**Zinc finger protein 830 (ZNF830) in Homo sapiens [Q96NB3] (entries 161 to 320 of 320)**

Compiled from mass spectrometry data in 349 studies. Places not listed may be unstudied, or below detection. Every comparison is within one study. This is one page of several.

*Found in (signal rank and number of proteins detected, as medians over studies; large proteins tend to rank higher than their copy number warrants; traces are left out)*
- LNCaP cells [#4200 of 6700 (3 studies, 4200 to 4300)]
- mesenchymal stem cells [#4400 of 7500 (1 study)]
- OV231 cells [#4300 of 7200 (1 study)]
- LM2 cells [#4400 of 7400 (1 study)]
- renal proximal tubular epithelial cells [#4500 of 7500 (1 study)]
- foreskin fibroblasts [#4900 of 9000 (1 study)]
- MM6 cells [#4000 of 5900 (1 study)]
- fibroblasts (Homo sapiens with human cytomegalovirus) [#4200 of 6600 (1 study)]
- HT-1080 cells [#4900 of 8900 (1 study)]
- Calu-3 cells (Homo sapiens with Severe acute respiratory syndrome coronavirus 2) [#4500 of 7400 (3 studies, 3200 to 4600)]
- SET-2 cells [#4000 of 5900 (1 study)]
- MDA-MB-468 cells [#4900 of 8800 (2 studies, 4700 to 5100)]
- Mono-Mac-6 cells [#4000 of 6000 (1 study)]
- iPSC-derived endothelial cells [#4300 of 6700 (1 study)]
- NCI-H292 cells [#4000 of 6000 (1 study)]
- K029A cells [#4300 of 6600 (1 study)]
- LPS141 cells [#4800 of 8200 (1 study)]
- MV4-11 cells [#4500 of 7400 (3 studies, 4000 to 6000)]
- PSN1 cells [#5000 of 8900 (1 study)]
- ME-1 cells [#4000 of 5800 (1 study)]
- induced neurons [#4800 of 8100 (2 studies, 2900 to 6700)]
- Huh7 cells [#4800 of 8200 (5 studies, 2800 to 5500)]
- DU145 cells [#4100 of 6000 (1 study)]
- iPSC-derived retinal pigment epithelium [#4600 of 7600 (1 study)]
- articular chondrocytes [#4500 of 7200 (1 study)]
- cultured cancer cells [#4900 of 8300 (1 study)]
- BT-20 cells [#4800 of 8100 (1 study)]
- HAP1 cells [#4600 of 7200 (8 studies, middle half 3100 to 5000)]
- gastric cancer cell lines [#4700 of 7500 (1 study)]
- TT cells [#4900 of 8100 (1 study)]
- D283 Med cells [#5300 of 9600 (1 study)]
- SW1990 cells [#4600 of 7000 (1 study)]
- induced pluripotent stem cells [#4800 of 7900 (9 studies, middle half 3200 to 5200)]
- BT-474 cells [#4300 of 6100 (3 studies, 3600 to 4800)]
- BE(2)-C cells [#4700 of 7400 (1 study)]
- urothelial cells [#4700 of 7500 (1 study)]
- SU.86.86 cells [#4900 of 7900 (1 study)]
- urothelial cells (Homo sapiens with BK polyomavirus) [#4800 of 7500 (1 study)]
- OVCAR-3 cells [#5200 of 8700 (2 studies, 4900 to 5400)]
- iPSC-derived macrophages [#5300 of 9100 (1 study)]
- A-498 cells [#4800 of 7400 (1 study)]
- HaCaT cells [#5100 of 8400 (3 studies, 3600 to 5200)]
- MEG-01 cells [#4800 of 7400 (1 study)]
- U2OS cells [#5000 of 8000 (5 studies, 2600 to 6800)]
- lentoid bodies [#5200 of 8700 (1 study)]
- glioblastoma cells [#5300 of 8700 (2 studies, 4500 to 6100)]
- lung [#5700 of 9800 (2 studies, 4900 to 6400)]
- A431 cells [#5100 of 8000 (2 studies, 4800 to 5400)]
- SK-MEL-2 cells [#5200 of 8000 (1 study)]
- glioma stem cells [#4900 of 7000 (3 studies, 2200 to 5600)]
- embryoid bodies [#4900 of 7200 (1 study)]
- medulloblastoma [#5100 of 7700 (2 studies, 4900 to 5300)]
- HMy2.C1R cells [#5100 of 7700 (1 study)]
- brain endothelial cells [#5400 of 8500 (1 study)]
- aortic endothelial cells [#5400 of 8600 (1 study)]
- GAMG cells [#5000 of 7400 (1 study)]
- SK-MEL-28 cells [#6100 of 11000 (1 study)]
- medulloblastoma tumor [#5400 of 8300 (1 study)]
- melanoma cells [#5200 of 7400 (1 study)]
- endothelial colony forming cells [#5500 of 8300 (1 study)]
- iPSC-derived astrocytes (Homo sapiens with JC polyomavirus) [#5300 of 7600 (1 study)]
- cardiac endothelial cells [#5600 of 8400 (1 study)]
- HUVEC [#5800 of 8900 (2 studies, 5400 to 6100)]
- kidney tubular epithelial cells [#5900 of 9200 (1 study)]
- SW1463 cells [#5700 of 8600 (1 study)]
- lung endothelial cells [#5700 of 8500 (1 study)]
- liver endothelial cells [#5700 of 8400 (1 study)]
- kidney endothelial cells [#5800 of 8500 (1 study)]
- NCI-H660 cells [#6200 of 9500 (1 study)]

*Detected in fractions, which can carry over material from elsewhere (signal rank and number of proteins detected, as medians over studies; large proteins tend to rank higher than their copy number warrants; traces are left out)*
- foreskin fibroblasts, cytoplasm [#1400 of 5900 (1 study)]
- RPE1 cells, chromatin [#1300 of 4600 (1 study)]

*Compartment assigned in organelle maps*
- nucleus [U2OS cells, NCI-H1568 cells, NCI-H1975 cells, NCI-H2009 cells, NCI-H727 cells, Flp-In 293 cells, HEK293 cells, iNeurons, CFBE41o- cells]
- nucleosol [HCC827 cells, MCF7 cells, NCI-H322 cells]

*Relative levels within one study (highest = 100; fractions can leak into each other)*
- autonomic ganglia cancer cell lines 100, haematopoietic and lymphoid cancer cell lines 91, prostate cancer cell lines 75, endometrium cancer cell lines 60, down to thyroid cancer cells 28
- HCC1569 cells 100, HCC1187 cells 73, HCC1954 cells 73, BT-549 cells 68, down to MCF7 cells 53
- T47D cells 100, HCC1143 cells 72, HCC38 cells 70, CAL-51 cells 61, down to BT-20 cells 50
- HCC1599 cells 100, MDA-MB-453 cells 85, HCC1937 cells 59, MDA-MB-468 cells 55, down to SUM185PE cells 44
- COR-L24 cells 100, KYSE-270 cells 90, TT cells 43, SU.86.86 cells 37
- HepG2 cells 100, HuH-1 cells 88, Hep3B cells 73, PH5CH hepatocytes 50, down to Huh7 cells 23
- MIA PaCa-2 cells 100, Panc 10.05 cells 72, HPAC cells 67, PANC-1 cells 67, down to AsPC-1 cells 18
- HepG2 cells 100, HuH-1 cells 89, Hep3B cells 73, PH5CH cells 49, down to Huh7 cells 23
- fractions of neural stem cells: nucleus 100, whole 55, cytosol 49

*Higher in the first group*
- NS1 G184R vs NS1 G184 virus (F103/M106 background) [human A549 cells]: 1.8× (n=6)
- NS1 G184R vs NS1 G184 virus (dsRNA-binding mutant, F103/M106 background) [human A549 cells]: 2.6× (n=6)
- tubercidin vs DMSO, SARS-CoV-2 infected [human A549-ACE2 cells]: 1.6× (n=4)
- indisulam (24 h) vs DMSO [human HCT116 cells]: 1.7× (n=6)
- FLAG-UPF3A overexpression vs wild type [human HEK293 cells]: quantified only in UPF3A overexpression (n=4)
- iPSC 201B7 vs parental dermal fibroblasts [human induced pluripotent stem cells 201B7 vs human dermal fibroblasts HDF1388 in culture]: 4.6× (n=3)
- hepatocellular carcinoma tumor vs adjacent non-tumor tissue [liver tissue from patients with hepatocellular carcinoma]: 2.2× (n=124)
- large cell neuroendocrine carcinoma vs adenocarcinoma [early-stage non-small cell lung cancer tumours]: 1.4× (n=10)
- 12 h after enzymatic dissociation vs undissociated monolayer [human induced pluripotent stem cell-derived retinal pigment epithelium monolayers]: 1.3× (n=3)
- 10 µM TCBPA vs DMSO (8 days) [in vitro differentiated human SGBS adipocytes]: 1.9× (n=4)
- MZ1-resistant vs parental [human SUM159 breast cancer cells]: 1.6× (n=4)

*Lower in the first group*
- 22Rv1 prostate cancer cells vs benign RWPE-1 cells, both in MEM [human 22Rv1 prostate cancer cells vs human RWPE-1 benign prostate epithelial cells]: 1.6× (n=3)
- actinomycin D + nutlin-3a vs untreated [human A549 lung carcinoma cells (lysate)]: 2.9× (n=3)
- PR8 virus with NS1 F103/M106 infection vs mock [human A549 cells]: 1.6× (n=6)
- EBV infection (4 days) vs uninfected [primary B cells isolated from human peripheral blood and cultured]: 1.3× (n=3)
- EBV infection (7 days) vs uninfected [primary B cells isolated from human peripheral blood and cultured]: 1.5× (n=3)
- EBV infection (14 days) vs uninfected [primary B cells isolated from human peripheral blood and cultured]: 1.7× (n=3)
- EBV infection (28 days) vs uninfected [primary B cells isolated from human peripheral blood and cultured]: 1.7× (n=3)
- cortical organoids (IDMA medium) vs undifferentiated iPSCs [10-week cortical organoids differentiated from human induced pluripotent stem cells vs human induced pluripotent stem cells (UCLiOO017-A-1 line)]: 4× (n=3)
- 5 µM FRB44 vs untreated [patient-derived GNS166 glioma stem cells cultured as adherent neural stem cell cultures]: 2× (n=4)
- 5 µM FRB56 vs untreated [patient-derived GNS166 glioma stem cells cultured as adherent neural stem cell cultures]: 1.5× (n=4)
- COX6B1 knockout vs wild type [human HEK293 cells]: 1.8× (n=3)
- MG132 vs DMSO in complete medium [human HEK293T cells]: 1.9× (n=4)
- MLN4924 vs DMSO in complete medium [human HEK293T cells]: 1.6× (n=4)
- MG132 vs DMSO in cysteine-free medium [human HEK293T cells]: 1.7× (n=4)
- replicative senescent vs proliferative, both ATP-supplemented [NP-40-soluble fraction of human IMR90 lung fibroblasts]: 1.9× (n=4)
- replicative senescent vs proliferative [total lysate of human IMR90 lung fibroblasts]: 1.8× (n=4)
- Inflachromene (5 days) vs untreated [proliferative early-passage human IMR90 lung fibroblasts]: 2.8× (n=3)
- hydrogen peroxide (2 h, lysed 24 h later) vs untreated [proliferative early-passage human IMR90 lung fibroblasts]: 1.6× (n=3)
- replicative senescence vs proliferative cells [human IMR90 lung fibroblasts]: 1.6× (n=4)
- induced hepatocytes vs iPSCs, both control [induced hepatocytes differentiated from human iPSCs in culture vs human induced pluripotent stem cells]: quantified only in iPSC control (n=5)
- day 14 of neuronal induction vs undifferentiated iPSCs [human iPSC-derived cells carrying doxycycline-inducible NGN2, cultured feeder-free]: quantified only in iPSC (n=3)
- day 60 vs day 5 of maturation, cTnC D65A mutant [human iPSC-derived cardiomyocytes]: quantified only in D65A day 5 (n=3)
- day 15 of differentiation vs day 0, wild type [human LUHMES cells differentiated towards neurons in culture]: 2.4× (n=3)
- palbociclib (7 days) vs DMSO, in serum-containing medium [human MDA-MB-231 breast cancer cells]: 3× (n=2)
- palbociclib (7 days) vs DMSO, serum-free medium for the last 24 h [human MDA-MB-231 breast cancer cells]: 2.4× (n=3)
- radioresistant vs parental (radiosensitive) [human MDA-MB-231 triple-negative breast cancer cells]: 2.3× (n=3)
- 100 nM crenolanib vs DMSO control [human MOLM-14 acute myeloid leukemia cells]: 2.1× (n=3)
- PC3 prostate cancer cells vs benign RWPE-1 cells, both in MEM [human PC3 prostate cancer cells vs human RWPE-1 benign prostate epithelial cells]: 3.7× (n=3)
- day 8 vs day 0 of neuronal induction, 2D culture [human ReNcell neural stem cells differentiated into neurons]: 1.3× (n=2)
- day 18 vs day 0 of neuronal induction, 3D culture [human ReNcell neural stem cells differentiated into neurons]: 1.4× (n=2)
- 10 µM TBBPS vs DMSO (4 days) [in vitro differentiated human SGBS adipocytes]: quantified only in DMSO 4 days (n=4)
- retinoic acid then retinoic acid plus TPA in 3% FBS for 6 days vs undifferentiated [human SH-SY5Y neuroblastoma cells]: 1.8× (n=3)
- PMA-differentiated M0 macrophages vs undifferentiated THP-1 monocytes [PMA-differentiated human THP-1 macrophages vs human THP-1 cells]: 2.1× (n=3)
- DON vs untreated [human U937 promonocytic cells]: 1.4× (n=3)
- DON plus prostratin vs untreated [human U937 promonocytic cells]: 1.5× (n=3)
- TBXT-inhibiting DARPin D4 vs control DARPin E3_5, both with IGFBP3 knockout [human UM-Chor1 chordoma cells expressing Cas9]: 1.7× (n=3)
- TA shRNA knockdown vs wild type (10 days) [human WaGa Merkel cell carcinoma cells]: 1.5× (n=3)
- aging vs control [human WI-38 fibroblast cells]: 2.3×

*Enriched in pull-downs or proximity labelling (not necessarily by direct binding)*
- biotin labeling vs no biotin, both after bafilomycin A1 pretreatment [streptavidin pull-downs from human cells expressing miniTurbo-OPTN-GFP]: 11× (n=4)
- BirA*-ARGLU1 pull-down vs BirA* alone, both vehicle-treated [BioID streptavidin pull-downs of BirA*-ARGLU1 from human Flp-In T-REx 293 cells vs streptavidin pull-downs of BirA* control from human Flp-In T-REx 293 cells]: quantified only in ARGLU1 vehicle (n=2)
- METTL3-BirA* (C-terminal) pull-down vs BirA* alone [streptavidin BioID pull-downs from human HEK293 T-REx Flp-In cells]: 2.2× (n=4)
- BirA*-METTL3 (N-terminal) pull-down vs BirA* alone [streptavidin BioID pull-downs from human HEK293 T-REx Flp-In cells]: 2.1× (n=4)
- BirA-ADAR1 p110 EAA mutant vs BirA-GFP, both poly(I:C) treated [BioID proximity-labeling pull-downs from human Flp-In T-REx 293 cells]: quantified only in p110 EAA poly(I:C) (n=3)
- BirA*Flag-tLT330 pull-down vs BirA*Flag alone [streptavidin pull-downs from human HEK293 cells]: 2.5× (n=3)
- tLT330-BirA*Flag pull-down vs BirA*Flag alone [streptavidin pull-downs from human HEK293 cells]: 4.6× (n=3)
- PSMA4-BirA* pull-down vs BirA* alone [streptavidin pull-downs from human HEK293T (Flp-In T-REx 293) cells with tetracycline-induced expression of the biotin ligase BirA*, grown with biotin]: 3.9× (n=4)
- Flag-YTHDC1 pull-down vs empty vector pull-down [anti-FLAG pull-downs from human HEK293T cells]: quantified only in YTHDC1 WT (n=3)
- poly(I:C) vs poly(C) [nucleic acid affinity pull-downs from lysates of human THP-1 cells]: quantified only in poly(I:C) (n=4)
- HA-RPB3 pull-down vs untagged control pull-down [anti-HA pull-downs of the chromatin fraction from human U2OS SPT6-AID cells]: quantified only in HA-RPB3 control (n=3)

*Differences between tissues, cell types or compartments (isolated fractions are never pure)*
- nucleus vs cytosol, resting cells [Homo sapiens CD4+ T cells]: 2.6× higher (n=3)
- nucleus vs cytoplasm in mock-infected cells [Homo sapiens cultured cells]: 11× higher (n=4)
- nuclear vs cytoplasmic fraction, mock-infected [Homo sapiens foreskin fibroblasts]: 6.8× lower (n=3)
- nuclear fraction vs cytoplasmic fraction [Homo sapiens HEK293F cells]: 4× higher (n=4)
- HepG2 cells vs PH5CH hepatocytes [Homo sapiens]: 1.9× higher (n=3)
- HUVECs vs iPSCs [Homo sapiens]: 2.6× lower (n=3)
- nucleus vs whole cell input [human neural stem cells]: 1.7× higher (n=4)
- nucleus vs cytosol [human neural stem cells]: 1.9× higher (n=4)
- hSYN1::dTomato+ neurons vs SOX2::EGFP+ progenitors at day 90 [Homo sapiens]: 1.4× higher (n=3)
- RKO cells vs iPSCs [Homo sapiens]: 1.8× higher (n=3)

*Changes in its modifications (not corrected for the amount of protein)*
- S225 phosphorylation (Q96NB3): 10% serum (10 min) vs untreated [human cardiac myocytes (HCM) in culture]: 7.5× higher (n=4)
- S225 phosphorylation (Q96NB3): 10% serum (10 min) vs untreated [human HaCaT cells]: 6.7× higher (n=4)
- S225 phosphorylation (Q96NB3): MRTX1257 (24 h) vs DMSO [human MIA PaCa-2 pancreatic cancer cells]: 2.1× higher (n=4)
- S225 phosphorylation (Q96NB3): 10% serum (10 min) vs untreated [human ML-1 cells]: 2.9× higher (n=4)
- S225 phosphorylation (Q96NB3): cisplatin for 24 h vs untreated, V5-CT45 cells [human OVCAR5 ovarian cancer cells]: 2.4× lower (n=4)
- S225 phosphorylation (Q96NB3): okadaic acid vs untreated [human retinal pigment epithelial cells]: 1.3× higher (n=3)
- S351 phosphorylation (Q96NB3): SCF (30 min) vs untreated [human skin-derived mast cells cultured from skin]: quantified only in SCF 30 min (n=3)
- S351 phosphorylation (Q96NB3): SCF (30 min) vs untreated [human skin-derived mast cells cultured from foreskin tissue]: quantified only in SCF 30 min (n=3)